**PDLIM3, PDZ and LIM domain protein 3, Homo sapiens (entries 1 to 204 of 408)**

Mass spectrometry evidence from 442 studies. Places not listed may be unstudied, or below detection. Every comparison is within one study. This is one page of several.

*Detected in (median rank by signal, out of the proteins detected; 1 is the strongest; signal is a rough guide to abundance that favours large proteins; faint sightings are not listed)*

• type 2 skeletal muscle fibers  no. 47 of 1900 (1 study)
• soleus muscle  no. 82 of 4700 (2 studies, 73 to 91)
• skeletal muscle fibers  no. 56 of 2200 (7 studies, 38 to 150)
• type 1 skeletal muscle fibers  no. 57 of 1900 (1 study)
• skeletal muscle interstitial fluid  no. 29 of 380 (1 study)
• skeletal muscle  no. 79 of 2100 (17 studies, middle half 70 to 110)
• femoral artery  no. 140 of 3600 (1 study)
• muscle-tendon tissue  no. 160 of 3000 (1 study)
• infrarenal aorta  no. 170 of 2300 (1 study)
• colon submucosa/wall  no. 190 of 3000 (1 study)
• left atrial appendage  no. 190 of 2200 (1 study)
• left atrium  no. 310 of 5300 (1 study)
• lentoid bodies  no. 430 of 8700 (1 study)
• interventricular septum  no. 360 of 5400 (1 study)
• carotid artery  no. 230 of 2200 (1 study)
• urinary bladder  no. 340 of 4600 (1 study)
• cardiac organoids  no. 380 of 5200 (2 studies, 260 to 510)
• left ventricle myocardium  no. 270 of 2700 (3 studies, 200 to 1200)
• right atrium  no. 390 of 5200 (2 studies, 380 to 400)
• aortic valve  no. 360 of 3800 (1 study)
• pancreatic tumor stroma  no. 260 of 1900 (1 study)
• right atrial appendage  no. 400 of 3900 (1 study)
• myotubes  no. 330 of 2500 (3 studies, 290 to 950)
• iPSC-derived endothelial cells  no. 560 of 6700 (1 study)
• left ventricle  no. 510 of 5000 (5 studies, 290 to 530)
• myoblasts (Homo sapiens with Zika virus)  no. 440 of 3300 (1 study)
• appendix  no. 350 of 2000 (1 study)
• thoracic aorta  no. 640 of 6800 (1 study)
• liver endothelial cells  no. 740 of 8400 (1 study)
• pancreatic tumor  no. 580 of 5100 (4 studies, 380 to 830)
• myoblasts  no. 420 of 2700 (2 studies, 400 to 440)
• heart left ventricle  no. 460 of 3100 (5 studies, 220 to 880)
• mitral valve  no. 360 of 1900 (2 studies, 280 to 450)
• prostate  no. 460 of 2500 (5 studies, 310 to 3700)
• medulla-derived Silk-Ovarioids  no. 230 of 580 (1 study)
• HSMM-C3 cells  no. 640 of 4100 (1 study)
• coronary artery  no. 300 of 880 (1 study)
• liver metastasis  no. 870 of 7000 (1 study)
• RD cells (Homo sapiens with Enterovirus A71)  no. 530 of 2600 (1 study)
• cortex-derived Silk-Ovarioids  no. 250 of 580 (1 study)
• heart  no. 540 of 2400 (6 studies, 300 to 1900)
• iPSC-derived cardiomyocytes  no. 750 of 4600 (6 studies, 160 to 7200)
• carotid atherosclerotic plaque  no. 610 of 3000 (2 studies, 340 to 880)
• gastric tumor stroma  no. 450 of 1500 (1 study)
• myocardium  no. 610 of 2800 (1 study)
• umbilical artery  no. 260 of 500 (1 study)
• cardiac microtissue  no. 690 of 3300 (1 study)
• hepatic stellate cells  no. 970 of 6400 (1 study)
• colon  no. 810 of 4300 (7 studies, 240 to 2000)
• blood outgrowth endothelial cells  no. 1100 of 8300 (1 study)
• fibroblastic foci  no. 560 of 2000 (2 studies, 460 to 660)
• retinal pigment epithelium  no. 1100 of 7100 (1 study)
• coronary artery smooth muscle cells  no. 780 of 3600 (2 studies, 680 to 880)
• oral squamous cell carcinoma  no. 930 of 4600 (1 study)
• iris  no. 730 of 2800 (1 study)
• seminal vesicle  no. 600 of 1800 (1 study)
• RH36 cells  no. 950 of 4300 (1 study)
• cardiac endothelial cells  no. 1300 of 8400 (1 study)
• intestine  no. 720 of 2400 (2 studies, 430 to 1000)
• NCI-H929 cells  no. 1400 of 8500 (1 study)
• lung  no. 900 of 3400 (9 studies, middle half 830 to 1600)
• trophoblast stem cells  no. 1000 of 4400 (1 study)
• SK-MEL-239 cells  no. 1100 of 4700 (1 study)
• Merkel cell carcinoma xenograft tumor (Homo sapiens with Mus musculus)  no. 1700 of 11000 (1 study)
• right ventricle myocardium  no. 830 of 2600 (1 study)
• breast  no. 1300 of 5900 (3 studies, 1200 to 3200)
• visceral adipose tissue  no. 750 of 2000 (2 studies, 470 to 1000)
• tonsil  no. 1000 of 3600 (2 studies, 930 to 1100)
• tumor  no. 1400 of 6200 (1 study)
• uterosacral ligament  no. 510 of 870 (1 study)
• anus  no. 880 of 2600 (1 study)
• thyroid  no. 770 of 1900 (1 study)
• cardiac fibroblasts  no. 1000 of 3200 (2 studies, 680 to 1400)
• colon mucosa  no. 1100 of 3700 (4 studies, 340 to 1300)
• synovial membrane  no. 1500 of 7000 (1 study)
• MO3.13 cells  no. 800 of 1800 (4 studies, 420 to 1300)
• glioblastoma tumor  no. 1100 of 3100 (1 study)
• esophagus  no. 1300 of 4700 (2 studies, 800 to 1800)
• melanoma tumor  no. 1000 of 2700 (1 study)
• aortic endothelial cells  no. 1800 of 8600 (1 study)
• pancreatic stellate cells  no. 650 of 1000 (1 study)
• dermal interstitial fluid  no. 740 of 1300 (1 study)
• oral squamous cell carcinoma tissue  no. 850 of 1700 (1 study)
• testicular peritubular cells  no. 1000 of 2600 (2 studies, 810 to 1300)
• paraganglioma  no. 1200 of 3500 (1 study)
• pancreatic stroma  no. 940 of 2000 (1 study)
• iPSC-derived myoblasts  no. 1600 of 5700 (1 study)
• colorectal tumor  no. 1400 of 4000 (5 studies, 520 to 2400)
• glioblastoma  no. 1500 of 5000 (4 studies, 1100 to 4500)
• RD cells  no. 1900 of 7700 (2 studies, 750 to 3100)
• MM.1S cells  no. 1600 of 5400 (7 studies, 1300 to 2900)
• iPSC-derived retinal pigment epithelium  no. 1900 of 7600 (1 study)
• ovarian tumor  no. 1900 of 7300 (3 studies, 830 to 4500)
• meninges  no. 1100 of 2400 (1 study)
• diffuse intrinsic pontine glioma cells  no. 1400 of 3800 (1 study)
• articular chondrocytes  no. 2000 of 7200 (1 study)
• coronary artery endothelial cells  no. 1600 of 4800 (2 studies, 1500 to 1700)
• stem cell-derived cardiomyocyte aggregates  no. 1500 of 4000 (1 study)
• lung tumor  no. 1600 of 4700 (5 studies, 1100 to 2300)
• HMC3 cells  no. 2100 of 8200 (1 study)
• KGN cells  no. 1600 of 4600 (2 studies, 1500 to 1700)
• bile duct  no. 1600 of 4600 (1 study)
• spleen  no. 1400 of 3200 (1 study)
• exocrine pancreas parenchyma  no. 1900 of 5900 (1 study)
• iPSC-derived astrocytes  no. 2000 of 6800 (3 studies, 1300 to 2700)
• MAST109 cells  no. 2400 of 8700 (1 study)
• pancreatic neuroendocrine neoplasm  no. 2100 of 7000 (1 study)
• lymph node  no. 1100 of 2000 (1 study)
• adrenal medulla  no. 1300 of 2400 (1 study)
• mural thrombus  no. 1100 of 1700 (1 study)
• SaOS-2 cells  no. 2200 of 7000 (1 study)
• adrenal gland  no. 2200 of 6900 (2 studies, 1500 to 2900)
• head and neck squamous cell carcinoma tumor  no. 2500 of 9200 (1 study)
• breast tumor  no. 1500 of 3200 (5 studies, 790 to 3100)
• jejunal mucosa  no. 2100 of 6400 (1 study)
• colorectal adenoma  no. 1900 of 5200 (2 studies, 1800 to 2100)
• medulloblastoma  no. 2400 of 7700 (2 studies, 140 to 4700)
• cartilage chondrocytes  no. 1500 of 3100 (1 study)
• lung endothelial cells  no. 2600 of 8500 (1 study)
• hippocampal graft (Homo sapiens with Mus musculus)  no. 2400 of 7600 (1 study)
• placental villi  no. 1600 of 3200 (1 study)
• induced neurons  no. 2500 of 7800 (2 studies, 1300 to 3700)
• SK-N-BE(2) cells (Homo sapiens with Human alphaherpesvirus 3)  no. 2100 of 5600 (1 study)
• SK-MEL-147 cells  no. 2600 of 8000 (1 study)
• testis  no. 1800 of 3900 (2 studies, 1100 to 2500)
• LNCaP-abl cells  no. 1200 of 1900 (1 study)
• SK-MEL-2 cells  no. 2600 of 8000 (1 study)
• pancreatic tumor epithelium  no. 1700 of 3200 (1 study)
• dermal lymphatic endothelial cells  no. 2000 of 4600 (1 study)
• Mast97 cells  no. 2800 of 8700 (1 study)
• exocrine pancreas  no. 2400 of 6700 (1 study)
• valve interstitial cells  no. 2600 of 7600 (1 study)
• white matter  no. 1800 of 3600 (1 study)
• brain endothelial cells  no. 2800 of 8500 (1 study)
• teratoma  no. 1800 of 3400 (1 study)
• NBL-S cells  no. 1900 of 3900 (1 study)
• HEK293 Flp-In cells  no. 2800 of 8400 (1 study)
• placental villi (Homo sapiens with Zika virus)  no. 1700 of 3200 (1 study)
• ARPE-19 cells  no. 2800 of 8300 (1 study)
• Hs 578T cells  no. 2300 of 5500 (1 study)
• HEK293A cells  no. 2000 of 4400 (1 study)
• DAOY cells  no. 2400 of 5900 (2 studies, 2100 to 2700)
• brainstem organoids  no. 1700 of 3000 (1 study)
• trophectoderm stem cells  no. 1700 of 3000 (1 study)
• Expi293F cells  no. 1900 of 3400 (1 study)
• telencephalic organoids  no. 2400 of 5900 (1 study)
• NLF cells  no. 2000 of 3600 (1 study)
• metastatic pancreatic ductal adenocarcinoma tumor  no. 2800 of 7000 (1 study)
• Ramos cells  no. 2700 of 6600 (3 studies, 2000 to 4700)
• colon organoids  no. 2900 of 7400 (1 study)
• endometrium  no. 2100 of 4000 (1 study)
• pancreas  no. 2700 of 6400 (2 studies, 1400 to 4100)
• kidney endothelial cells  no. 3200 of 8500 (1 study)
• PeTa cells  no. 2100 of 3700 (1 study)
• transplanted colon organoids  no. 2400 of 4700 (1 study)
• SK-N-BE(2) cells  no. 2800 of 6600 (2 studies, 1600 to 4000)
• LPS141 cells  no. 2800 of 6600 (1 study)
• A-498 cells  no. 3000 of 7400 (1 study)
• MEL202 R625G-DEG cells  no. 3100 of 7900 (1 study)
• SK-N-BE(2)-C cells  no. 2400 of 4700 (1 study)
• ileum  no. 2100 of 3500 (1 study)
• RPTEC/TERT1 cells  no. 2300 of 4000 (1 study)
• olfactory mucosa  no. 2100 of 3300 (1 study)
• HEK293T cells  no. 2900 of 6400 (18 studies, middle half 2500 to 3900)
• cerebral organoids  no. 3000 of 6800 (5 studies, 1100 to 4200)
• Huh7 xenograft tumor (Homo sapiens with Mus musculus)  no. 2400 of 4400 (1 study)
• induced hepatocytes  no. 2800 of 5900 (1 study)
• BT-474 cells  no. 3300 of 8000 (2 studies, 2000 to 4700)
• skin  no. 2500 of 4500 (4 studies, 1700 to 2800)
• iPSC-derived neuronal cells  no. 3300 of 7600 (1 study)
• melanoma  no. 2900 of 6100 (2 studies, 2400 to 3500)
• mesenchymal stem cells  no. 2800 of 5400 (2 studies, 1500 to 4100)
• LM2 cells  no. 3200 of 7100 (1 study)
• DKFZ-BT66 cells  no. 2900 of 5700 (1 study)
• rectal cancer  no. 2400 of 4000 (1 study)
• K029A cells  no. 3200 of 6600 (1 study)
• HEK293 cells  no. 3300 of 7200 (21 studies, middle half 2600 to 4100)
• dermal microvascular endothelial cells  no. 3100 of 6500 (1 study)
• lung microvascular endothelial cells  no. 2700 of 4600 (1 study)
• liver  no. 2700 of 4600 (5 studies, 1000 to 4100)
• pancreatic islets  no. 2900 of 5200 (2 studies, 1000 to 4700)
• HUVEC  no. 3200 of 6500 (5 studies, 780 to 5600)
• colon cancer cells  no. 3200 of 6100 (1 study)
• nasal mucosa  no. 2600 of 4000 (1 study)
• double-positive cells  no. 3100 of 5800 (1 study)
• neurons  no. 3100 of 5800 (1 study)
• Huh7 cells  no. 3900 of 9000 (4 studies, 3400 to 6200)
• OV231 cells  no. 3500 of 7200 (1 study)
• A375 cells  no. 3800 of 8000 (4 studies, 2200 to 5000)
• MKL-1 cells (Homo sapiens with Merkel cell polyomavirus)  no. 2600 of 3900 (1 study)
• tumor pericytes  no. 3100 of 5600 (1 study)
• WaGa cells (Homo sapiens with Merkel cell polyomavirus)  no. 2800 of 4200 (1 study)
• kidney tubulointerstitium  no. 3500 of 6800 (1 study)
• hippocampus  no. 2900 of 4700 (2 studies, 2800 to 3100)
• iPSC-derived neural cells  no. 3900 of 8300 (1 study)
• JJN-3 cells  no. 4000 of 8400 (1 study)
• OVCAR-8 cells  no. 3300 of 6000 (1 study)
• T-REx-293 cells  no. 3700 of 7100 (2 studies, 2700 to 4600)
• DKFZ-BT40 cells  no. 3300 of 5600 (1 study)
• ovarian carcinoma  no. 2900 of 4400 (1 study)
• 293T cells (Homo sapiens with Severe acute respiratory syndrome coronavirus 2)  no. 3800 of 7600 (1 study)
• endothelial colony forming cells  no. 4000 of 8300 (1 study)
• 293T cells  no. 3900 of 7600 (1 study)
• SH-SY5Y cells  no. 3800 of 7300 (8 studies, middle half 3200 to 4300)